## Rattus norvegicus Omp (Olfactory marker protein)

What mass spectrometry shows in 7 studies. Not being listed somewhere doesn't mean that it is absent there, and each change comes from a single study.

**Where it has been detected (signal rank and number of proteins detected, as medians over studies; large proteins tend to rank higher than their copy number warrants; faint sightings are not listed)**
* frontal cortex | rank 2200 of 5800 (2 studies, 1000 to 3300)
* brain | rank 2300 of 5800 (2 studies, 2000 to 2700)
* submandibular gland | rank 2500 of 4700 (1 study)

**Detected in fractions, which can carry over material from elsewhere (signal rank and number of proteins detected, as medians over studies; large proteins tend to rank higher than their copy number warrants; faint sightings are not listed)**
* prefrontal cortex, non-synaptic mitochondria | rank 170 of 960 (1 study)
* prefrontal cortex, synaptosol | rank 170 of 850 (1 study)
* prefrontal cortex, cytosol | rank 270 of 1200 (2 studies)